## At3g13160 Small ribosomal subunit protein mS79 (rPPR3b), Arabidopsis thaliana

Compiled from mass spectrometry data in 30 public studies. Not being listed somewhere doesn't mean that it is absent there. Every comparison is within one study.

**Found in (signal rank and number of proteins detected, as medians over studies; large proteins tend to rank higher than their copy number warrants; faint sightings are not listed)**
cultured cells	#810 of 3500 (3 studies, 590 to 990)
cell suspension culture	#1300 of 4800 (1 study)
root	#1500 of 5700 (6 studies, 1200 to 1800)
shoot	#1700 of 6000 (3 studies, 1500 to 2900)
mature pollen	#1400 of 3700 (1 study)
whole plant	#1700 of 4800 (4 studies, 1600 to 3000)
leaf	#1700 of 3800 (2 studies, 1500 to 1900)
seed	#3600 of 7800 (1 study)
seedling	#2900 of 5200 (10 studies, middle half 2100 to 3600)

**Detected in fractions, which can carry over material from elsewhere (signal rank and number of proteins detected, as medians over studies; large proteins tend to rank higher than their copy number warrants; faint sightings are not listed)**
cell suspension culture, soluble fraction	#1000 of 6000 (1 study)
cultured cells, clathrin-coated vesicles	#960 of 3400 (1 study)

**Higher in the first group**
leaves of mature rosette of Arabidopsis thaliana | ciaf1-1 mutant vs wild type Col-0 | 1.4x (n=2)

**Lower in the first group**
whole seedlings of Arabidopsis thaliana Col-0 grown 3 days in the dark | 72 h white light vs 0 h (etiolated) | 2.3x (n=3)
whole seedlings of Arabidopsis thaliana Col-0 grown 3 days in the dark | 96 h white light vs 0 h (etiolated) | 2x (n=3)
Arabidopsis thaliana plants | nitrogen starvation vs control with nitrogen, in atg7 knockout | 1.5x (n=4)
Arabidopsis thaliana plants | nitrogen starvation vs control with nitrogen, in atg8 nine-gene mutant | 1.5x (n=4)